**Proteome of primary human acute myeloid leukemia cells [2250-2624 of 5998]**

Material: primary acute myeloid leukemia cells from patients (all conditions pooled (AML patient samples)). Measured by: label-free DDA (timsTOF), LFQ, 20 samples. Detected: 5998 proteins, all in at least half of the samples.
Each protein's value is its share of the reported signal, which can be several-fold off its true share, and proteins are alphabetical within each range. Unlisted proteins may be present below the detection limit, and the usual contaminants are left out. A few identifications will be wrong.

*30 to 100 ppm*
- AARS2 [Q5JTZ9]
- ABCB10 [Q9NRK6]
- ABCB7 [O75027]
- ABHD12 [Q8N2K0]
- ACAP1 [Q15027]
- ACP3 [P15309]
- ACSF3 [Q4G176]
- ADNP [Q9H2P0]
- ADPRS [Q9NX46]
- AGO1 [Q9UL18]
- AGPAT5 [Q9NUQ2]
- AHCTF1 [Q8WYP5]
- AHCYL1 [O43865]
- AKAP8L [Q9ULX6]
- ALDH3B1 [P43353]
- ALG2 [Q9H553]
- AMPD2 [Q01433]
- ANK1 [P16157]
- APOB [P04114]
- APOBEC3C [Q9NRW3]
- ARAP1 [Q96P48]
- ARF6 [P62330]
- ARID1B [Q8NFD5]
- ARSB [P15848]
- ATL2 [Q8NHH9]
- ATP2C1 [P98194]
- ATP6AP1 [Q15904]
- ATP6V0A2 [Q9Y487]
- ATP6V1D [Q9Y5K8]
- ATRX [P46100]
- BABAM1 [Q9NWV8]
- BAG5 [Q9UL15]
- BARGIN [Q6ZT62]
- BAZ1A [Q9NRL2]
- BCKDHB [P21953]
- BCS1L [Q9Y276]
- BLMH [Q13867]
- BLOC1S2 [Q6QNY1]
- BLVRA [P53004]
- BRD3 [Q15059]
- CA1 [P00915]
- CAB39 [Q9Y376]
- CAMK2D [Q13557]
- CAMP [P49913]
- CARS1 [P49589]
- CCDC22 [O60826]
- CCNT1 [O60563]
- CD2BP2 [O95400]
- CDK11A/CDK11B [Q9UQ88]
- CDK5RAP3 [Q96JB5]
- CDKN2AIP [Q9NXV6]
- CEBPZ [Q03701]
- CEP192 [Q8TEP8]
- CFD [P00746]
- CHCHD6 [Q9BRQ6]
- CHMP4A [Q9BY43]
- CHORDC1 [Q9UHD1]
- CLGN [O14967]
- CLNS1A [P54105]
- CLPTM1 [O96005]
- CLPX [O76031]
- CLYBL [Q8N0X4]
- CMC4 [P56277]
- CNOT9 [Q92600]
- COMMD10 [Q9Y6G5]
- COMMD8 [Q9NX08]
- COPG2 [Q9UBF2]
- COPS7B [Q9H9Q2]
- CORO1B [Q9BR76]
- CPSF3 [Q9UKF6]
- CRLF3 [Q8IUI8]
- CRNKL1 [Q9BZJ0]
- CRYBG1 [Q9Y4K1]
- CSTF1 [Q05048]
- CTPS1 [P17812]
- CTSH [P09668]
- CYBC1 [Q9BQA9]
- DAB2 [P98082]
- DDX19B [Q9UMR2]
- DEGS1 [O15121]
- DGKA [P23743]
- DHRS7B [Q6IAN0]
- DIS3 [Q9Y2L1]
- DNAJC10 [Q8IXB1]
- DNAJC7 [Q99615]
- DOCK11 [Q5JSL3]
- DOCK7 [Q96N67]
- DPAGT1 [Q9H3H5]
- DSN1 [Q9H410]
- DYNLRB1 [Q9NP97]
- EEA1 [Q15075]
- EEF1E1 [O43324]
- EIF4G2 [P78344]
- ELMO2 [Q96JJ3]
- EMC3 [Q9P0I2]
- EMC4 [Q5J8M3]
- EMC8 [O43402]
- EXOSC6 [Q5RKV6]
- EXOSC9 [Q06265]
- FAHD2A [Q96GK7]
- FAM3C [Q92520]
- FCGR1A/FCGR1BP [P12314]
- FCHSD1 [Q86WN1]
- FDFT1 [P37268]
- FDPS [P14324]
- FGD3 [Q5JSP0]
- FIP1L1 [Q6UN15]
- FKBP15 [Q5T1M5]
- FNBP4 [Q8N3X1]
- FRG1 [Q14331]
- FUCA1 [P04066]
- GABPA [Q06546]
- GADD45GIP1 [Q8TAE8]
- GALNS [P34059]
- GFUS [Q13630]
- GGCT [O75223]
- GIT1 [Q9Y2X7]
- GLRX3 [O76003]
- GMPR2 [Q9P2T1]
- GMPS [P49915]
- GPAA1 [O43292]
- GPD1L [Q8N335]
- GPS1 [Q13098]
- GRWD1 [Q9BQ67]
- GSTM1 [P09488]
- GTF2F1 [P35269]
- HAGH [Q16775]
- HCCS [P53701]
- HIP1 [O00291]
- HK3 [P52790]
- HLA-DMA [P28067]
- IDUA [P35475]
- IGHG3 [P01860]
- IGKV2-29/IGKV2D-29/IGKV2D-26 [A2NJV5]
- IKBKG [Q9Y6K9]
- IMPA1 [P29218]
- IMPDH1 [P20839]
- IRAG2 [Q12912]
- ITCH [Q96J02]
- ITGA4 [P13612]
- ITGA5 [P08648]
- ITGAX [P20702]
- ITGB1BP1 [O14713]
- JAML [Q86YT9]
- KDM2A [Q9Y2K7]
- KIF2A [O00139]
- KYAT3 [Q6YP21]
- LANCL1 [O43813]
- LCP2 [Q13094]
- LDAH [Q9H6V9]
- LDB1 [Q86U70]
- LEMD3 [Q9Y2U8]
- LILRB2 [Q8N423]
- LIMD2 [Q9BT23]
- LIMS1 [P48059]
- LPCAT1 [Q8NF37]
- LRRC47 [Q8N1G4]
- LSM12 [Q3MHD2]
- LY75 [O60449]
- LYN [P07948]
- MAFG [O15525]
- MAK16 [Q9BXY0]
- MAN2B2 [Q9Y2E5]
- MAP2K2 [P36507]
- MAP4 [P27816]
- MAPK14 [Q16539]
- MBD1 [Q9UIS9]
- MBD2 [Q9UBB5]
- MEAF6 [Q9HAF1]
- MFSD1 [Q9H3U5]
- MICAL2 [O94851]
- MICOS13 [Q5XKP0]
- MKI67 [P46013]
- MMAB [Q96EY8]
- MORF4L1 [Q9UBU8]
- MPC2 [O95563]
- MPG [P29372]
- MPHOSPH10 [O00566]
- MPI [P34949]
- MRPL13 [Q9BYD1]
- MRPL14 [Q6P1L8]
- MRPL23 [Q16540]
- MRPL24 [Q96A35]
- MRPL40 [Q9NQ50]
- MRPL45 [Q9BRJ2]
- MRPL53 [Q96EL3]
- MRPL58 [Q14197]
- MRPL9 [Q9BYD2]
- MRPS16 [Q9Y3D3]
- MRPS25 [P82663]
- MRPS30 [Q9NP92]
- MSRB2 [Q9Y3D2]
- NAA10 [P41227]
- NBN [O60934]
- NDC1 [Q9BTX1]
- NDUFA11 [Q86Y39]
- NDUFAF4 [Q9P032]
- NECAP2 [Q9NVZ3]
- NENF [Q9UMX5]
- NFYA [P23511]
- NOC2L [Q9Y3T9]
- NOL11 [Q9H8H0]
- NPTN [Q9Y639]
- NRBP1 [Q9UHY1]
- NRF1 [Q16656]
- NSD2 [O96028]
- NTPCR [Q9BSD7]
- NUCB1 [Q02818]
- NUDCD2 [Q8WVJ2]
- NUDT19 [A8MXV4]
- OGFR [Q9NZT2]
- ORM2 [P19652]
- OXA1L [Q15070]
- OXSR1 [O95747]
- P2RX4 [Q99571]
- P3H1 [Q32P28]
- PAF1 [Q8N7H5]
- PARP4 [Q9UKK3]
- PBRM1 [Q86U86]
- PCBD2 [Q9H0N5]
- PDCD5 [O14737]
- PEF1 [Q9UBV8]
- PES1 [O00541]
- PFDN4 [Q9NQP4]
- PHC2 [Q8IXK0]
- PICALM [Q13492]
- PIK3R4 [Q99570]
- PIN1 [Q13526]
- PLCG2 [P16885]
- PLEKHO2 [Q8TD55]
- PLOD1 [Q02809]
- POLG [P54098]
- POLR1C [O15160]
- POU2F1 [P14859]
- PPAT [Q06203]
- PPIG [Q13427]
- PPIL1 [Q9Y3C6]
- PPIL3 [Q9H2H8]
- PPM1F [P49593]
- PPP1CC [P36873]
- PPP1R9B [Q96SB3]
- PPP4C [P60510]
- PPP6C [O00743]
- PPP6R3 [Q5H9R7]
- PRG3 [Q9Y2Y8]
- PRMT5 [O14744]
- PRP4K [Q13523]
- PRPF31 [Q8WWY3]
- PRR14 [Q9BWN1]
- PRRC2C [Q9Y520]
- PSMD10 [O75832]
- PSMD14 [O00487]
- PTPN12 [Q05209]
- PTPN9 [P43378]
- PTPRJ [Q12913]
- PTRHD1 [Q6GMV3]
- PWP2 [Q15269]
- RAB35 [Q15286]
- RAB4A [P20338]
- RAB9A [P51151]
- RAD23A [P54725]
- RANBP3 [Q9H6Z4]
- RAP2C [Q9Y3L5]
- RASAL3 [Q86YV0]
- RASSF2 [P50749]
- RBM28 [Q9NW13]
- RELA [Q04206]
- RFT1 [Q96AA3]
- RFX2 [P48378]
- RIGI [O95786]
- RMDN3 [Q96TC7]
- RNASE6 [Q93091]
- RNASEH2B [Q5TBB1]
- RNF113A [O15541]
- ROMO1 [P60602]
- RPS6KA1 [Q15418]
- RPS6KA4 [O75676]
- RRP7A [Q9Y3A4]
- RRP8 [O43159]
- RRS1 [Q15050]
- RSU1 [Q15404]
- RTN1 [Q16799]
- RUSF1 [Q96GQ5]
- SARS1 [P49591]
- SCAF11 [Q99590]
- SCAF8 [Q9UPN6]
- SCFD2 [Q8WU76]
- SEC23A [Q15436]
- SENP1 [Q9P0U3]
- SERPINB10 [P48595]
- SERPINB8 [P50452]
- SGTA [O43765]
- SLC27A3 [Q5K4L6]
- SMARCA4 [P51532]
- SMC5 [Q8IY18]
- SNAP29 [O95721]
- SNW1 [Q13573]
- SNX1 [Q13596]
- SORL1 [Q92673]
- SP1 [P08047]
- SPART [Q8N0X7]
- SPOCD1 [Q6ZMY3]
- SPOUT1 [Q5T280]
- SREK1 [Q8WXA9]
- SRSF5 [Q13243]
- SS18 [Q15532]
- SSBP2 [P81877]
- STAM [Q92783]
- STAT6 [P42226]
- STRBP [Q96SI9]
- STX12 [Q86Y82]
- SUGP2 [Q8IX01]
- SULT1A4/SULT1A3 [P0DMN0]
- SYMPK [Q92797]
- SYNJ2BP [P57105]
- TAF10 [Q12962]
- TDRD3 [Q9H7E2]
- TENT4B [Q8NDF8]
- TERF2 [Q15554]
- TES [Q9UGI8]
- THOC2 [Q8NI27]
- THOC5 [Q13769]
- THOC6 [Q86W42]
- TIMM17B [O60830]
- TIMM8B [Q9Y5J9]
- TMBIM1 [Q969X1]
- TMEM126A [Q9H061]
- TMEM245 [Q9H330]
- TMUB1 [Q9BVT8]
- TNFAIP8 [O95379]
- TP53RK [Q96S44]
- TPMT [P51580]
- TRABD [Q9H4I3]
- TRAPPC3 [O43617]
- TRIM33 [Q9UPN9]
- TRMT1L [Q7Z2T5]
- TRNT1 [Q96Q11]
- TRRAP [Q9Y4A5]
- TSG101 [Q99816]
- TTC41P [Q6P2S7]
- TUBG1/TUBG2 [P23258]
- UBAC2 [Q8NBM4]
- UBE2G2 [P60604]
- UBE2O [Q9C0C9]
- UFM1 [P61960]
- UHRF1 [Q96T88]
- UQCC2 [Q9BRT2]
- UROD [P06132]
- USP15 [Q9Y4E8]
- USP48 [Q86UV5]
- UTP15 [Q8TED0]
- UTP18 [Q9Y5J1]
- UTP4 [Q969X6]
- UTP6 [Q9NYH9]
- VEZF1 [Q14119]
- VMP1 [Q96GC9]
- VTI1B [Q9UEU0]
- WARS2 [Q9UGM6]
- WASF2 [Q9Y6W5]
- WASHC5 [Q12768]
- WDR46 [O15213]
- WDR7 [Q9Y4E6]
- WDR75 [Q8IWA0]
- XAB2 [Q9HCS7]
- XPC [Q01831]
- XPNPEP1 [Q9NQW7]
- YLPM1 [P49750]
- ZC3H11A [O75152]
- ZC3H18 [Q86VM9]
- ZC3HC1 [Q86WB0]
- ZCCHC8 [Q6NZY4]
- ZMYND8 [Q9ULU4]
- ZNF326 [Q5BKZ1]
- ZNF800 [Q2TB10]
- ZRANB2 [O95218]